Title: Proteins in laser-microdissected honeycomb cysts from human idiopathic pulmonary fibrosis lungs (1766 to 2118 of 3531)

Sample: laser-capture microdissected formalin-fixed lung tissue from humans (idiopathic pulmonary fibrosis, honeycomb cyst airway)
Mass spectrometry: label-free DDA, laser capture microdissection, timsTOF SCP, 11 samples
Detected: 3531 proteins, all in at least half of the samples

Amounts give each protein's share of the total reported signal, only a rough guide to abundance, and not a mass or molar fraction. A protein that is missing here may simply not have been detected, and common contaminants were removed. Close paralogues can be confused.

gene,amount (ppm)
TRA2A,61
RAB5B,61
DRG1,61
TMED1,61
SGPL1,61
CPSF3,61
HM13,61
ATXN2L,61
DPP4,60
IGHV1-18,60
VPS28,60
ATAD3A,60
WASF2,60
PITPNA,60
RANBP3,60
AMY1B,60
GLUL,60
ACOT1,60
CCDC170,60
PSMD8,60
DES,60
IGLV3-21,60
RBX1,60
AGA,60
CASK,60
CSNK2A1,60
GARS1,59
FAM114A1,59
ATP5MF,59
C11orf54,59
CUL3,59
SCAMP2,59
MLF2,59
AGRN,59
ACOT13,59
VTI1B,59
G3BP2,59
BTF3L4,59
PTPA,58
PITRM1,58
PFDN1,58
TBL2,58
CALD1,58
TOP1,58
UBE2M,58
CUL5,58
PCNA,58
FIS1,58
DOCK7,58
CD2BP2,58
SH3GL1,58
POLR2B,58
COPS3,58
PPM1A,58
SNAP23,58
ARPIN,57
EIF2B3,57
COA3,57
TAX1BP3,57
LSM3,57
APOL2,57
SPTA1,57
SRC,57
RALA,57
TRIM2,57
OXR1,57
ACSL3,56
SEC63,56
WASHC5,56
CSK,56
CNPY3,56
STX5,56
POLR1C,56
ANKZF1,56
HACD3,56
DHX30,56
CCDC39,56
PCYT2,55
SNX12,55
IKBKB,55
ENO2,55
TXNRD1,55
RNF213,55
CDIPT,55
RSPH3,55
KNG1,55
TPPP,55
PSMD7,55
NDUFB7,55
GYG1,55
AK8,55
PYGL,54
CCDC47,54
GSTM1,54
ODF2,54
AHSG,54
DGLUCY,54
MRPL38,54
ADIRF,54
GMFG,54
RAB8A,54
GPRC5C,54
NUP205,53
FERMT3,53
VPS36,53
ARPC1A,53
HSBP1,53
GORASP2,53
SEPHS1,53
CFAP53,53
NTPCR,53
YTHDF2,52
PFKFB2,52
DNAAF3,52
GLTP,52
LARP1,52
ADPRS,52
NUP214,52
NCSTN,52
DUOX1,52
UFM1,52
FAM83H,52
EMC2,52
NNMT,52
PDHX,52
NIF3L1,52
FKBP8,52
GCLC,52
RDH14,52
PNPT1,52
SCAMP3,52
COPE,51
IFT122,51
EIF2B4,51
PIN1,51
CTBP2,51
GGT5,51
AHCYL2,51
CEP41,51
ATP2B1,51
VPS11,51
GBF1,51
ARFGEF1,51
MAGED2,51
COL18A1,51
CYB5B,51
HDGFL2,51
EMC1,51
PRPH,51
PTK7,51
NUP107,51
PCK2,50
IK,50
DRC7,50
IFT56,50
CCDC6,50
IGHA2,50
CLMN,50
RBM47,50
OCLN,50
RELA,50
NADSYN1,50
ITIH4,50
BSN,50
EEF1E1,50
HCLS1,50
SKIC2,50
NDUFB8,50
CMBL,50
PPP2R5A,50
COPS7A,50
APOA4,50
NDUFB11,49
PRPSAP2,49
NQO2,49
PPIL4,49
TMEM67,49
STIM1,49
ARL8B,49
AKR1C2,49
TTLL12,49
ARSA,49
HIP1R,49
DDI2,49
CELSR1,48
ATP6V1H,48
SPAG1,48
PMVK,48
RRAGB,48
PTER,48
VBP1,48
FAU,48
SART1,48
GNAI3,48
TXNDC12,48
DNAH12,48
ARFGAP3,48
ECPAS,48
YLPM1,48
CMAS,48
TRMT10C,48
NAA15,48
SLC27A1,48
STEAP3,48
PARP9,48
NDUFA9,48
LY6D,47
LYPLAL1,47
PEF1,47
DNAJC8,47
SPA17,47
PPP1CA,47
TMED3,47
EPDR1,47
ICAM1,47
HINT2,47
CHMP2B,47
CKAP5,47
PEA15,47
MARCKSL1,47
SLC35B2,47
CAD,47
ESRP1,47
KGD4,47
RAB11FIP1,47
TGFBI,47
CLDN3,47
SUSD2,46
WDR13,46
HAGH,46
SSRP1,46
FUCA1,46
DAP,46
COPS5,46
BROX,46
DTD1,46
TAF15,46
SRSF5,46
PLOD3,46
PRPF3,46
PSMD9,46
DOCK9,46
SGCB,46
SUN2,46
NEDD8,46
MNS1,46
EPS15L1,46
APOE,46
NUP35,46
TP53RK,46
LPCAT2,46
NEK9,46
CIB1,45
CUL4A,45
SLC25A10,45
THEM6,45
MYO1E,45
NDUFS8,45
MYO5B,45
REEP6,45
MIEN1,45
MRPS22,45
TCERG1,45
ZRANB2,45
TAPBP,45
FN3KRP,45
SNRPB2,45
HACD2,45
UBXN10,45
CSNK1A1,45
COPS2,45
NES,45
GC,45
SYNJ2BP,45
PACRG,45
TXLNA,44
BCAS1,44
NXF1,44
PPIL1,44
SPAG9,44
EIF3J,44
RRM2B,44
PYCR3,44
MTARC2,44
UBQLN1,44
TSN,44
HMGN2,44
MRPL12,44
DCTN3,44
DERA,43
DNAJA2,43
RER1,43
SRCIN1,43
ACSS2,43
TTC21B,43
NMT1,43
HINT3,43
PTRHD1,43
RPL37A,43
APOO,43
AKAP13,43
LSM4,43
YKT6,43
SCIN,43
CCDC13,43
XPNPEP1,43
ELOC,43
SPATS2L,43
SEC11A,42
KPNA3,42
PUDP,42
CFAP77,42
CAPNS2,42
FABP4,42
CLPTM1,42
GPAA1,42
QNG1,42
NUP153,42
ARF6,42
GOLGA5,42
A1BG,42
FMR1,42
GART,42
SKIC3,42
SNAP29,42
FCGBP,41
ZMPSTE24,41
RALB,41
CHMP4A,41
REXO2,41
PLBD1,41
NFKB1,41
NIT1,41
PPIH,41
RPL38,41
COLGALT1,41
RAB13,41
DHRS1,41
DYNLT1,41
PPP5C,41
NPEPL1,41
NCEH1,41
IGKV1-5,41
LYPLA2,41
ITGB4,41
KIF2A,41
RNASE7,40
DNPH1,40
PPME1,40
WBP2,40
ILKAP,40
NENF,40
MAVS,40